Crotonic acid

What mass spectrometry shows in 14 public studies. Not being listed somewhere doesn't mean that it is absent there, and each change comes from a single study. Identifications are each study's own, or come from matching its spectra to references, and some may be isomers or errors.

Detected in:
- blood serum (Homo sapiens) | 2 studies
- feces (Homo sapiens) | 2 studies
- blood plasma (Homo sapiens) | 1 study
- A549 cells (Homo sapiens) | 1 study
- blood serum (Mus musculus) | 1 study
- feces (Mus musculus) | 1 study
- feces (Mus musculus with Limosilactobacillus reuteri) | 1 study
- gastrocnemius muscle (Mus musculus) | 1 study
- colon (Mus musculus) | 1 study
- cultured cells (Porphyromonas gingivalis) | 1 study
- urine (Rattus norvegicus) | 1 study
- tachyzoites (Toxoplasma gondii) | 1 study

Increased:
- doxycycline (endogenous NRF2 knockdown, full-length NRF2 rescue) vs no doxycycline, in human A549 lung cancer cells with doxycycline-inducible NRF2 shRNA and shRNA-resistant full-length NRF2: 1.8x (n=4)
- curcumin vs untreated, 24 h anaerobic growth in TSB, in Porphyromonas gingivalis ATCC 33277 cells grown in TSB: 2.7x (n=3)
- Escherichia coli Nissle conditioned medium vs uninoculated medium, in cell-free conditioned ZMB1 medium from Escherichia coli Nissle cultures vs cell-free ZMB1 chemically defined bacterial culture medium: quantified only in E. coli Nissle (n=3)

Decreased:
- severe COVID-19 vs SARS-CoV-2 negative, in serum of patients tested for SARS-CoV-2: 4.2x (n=15)
- intestinal epithelium-specific TIGAR knockout vs wild type, both with DSS, in colon tissue of TIGAR-floxed mice: 2.6x (n=3)
- high-salt diet (4.0% NaCl) for 14 days vs low-salt diet (0.4% NaCl), in overnight urine of adult Sprague-Dawley rats: 2.8x (n=5)